## Uncharacterized protein YfeC (yfeC), Escherichia coli

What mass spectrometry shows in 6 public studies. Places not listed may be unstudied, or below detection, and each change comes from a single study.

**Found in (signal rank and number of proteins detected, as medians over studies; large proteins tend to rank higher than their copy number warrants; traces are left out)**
* cultured cells [rank 1200 of 2300 (5 studies, 730 to 1400)]
* biofilm [rank 1700 of 2600 (1 study)]

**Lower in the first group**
* nitroxoline-resistant mutant M7 vs wild type [Escherichia coli ATCC 25922 grown to early stationary phase in Mueller-Hinton broth]: 1.6x (n=4)
* corramycin (0.125x MIC) vs DMSO [Escherichia coli ATCC 25922 cells grown in LB to early stationary phase]: 3.6x (n=4)